## Sus scrofa RBBP6 – retinoblastoma binding protein 6 [ENSSSCP00000008359]

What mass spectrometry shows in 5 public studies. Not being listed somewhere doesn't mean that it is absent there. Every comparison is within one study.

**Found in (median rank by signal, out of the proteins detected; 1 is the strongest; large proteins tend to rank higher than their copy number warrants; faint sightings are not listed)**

granulosa cells [rank 880 of 4300 (1 study)]
pancreatic ductal organoids [rank 4000 of 8300 (1 study)]
right atrium [rank 3300 of 5200 (1 study)]
right ventricle [rank 3300 of 5000 (1 study)]
left atrium [rank 3400 of 5200 (1 study)]
pancreas [rank 3900 of 6500 (2 studies, 3600 to 4100)]
left ventricle [rank 3500 of 5000 (1 study)]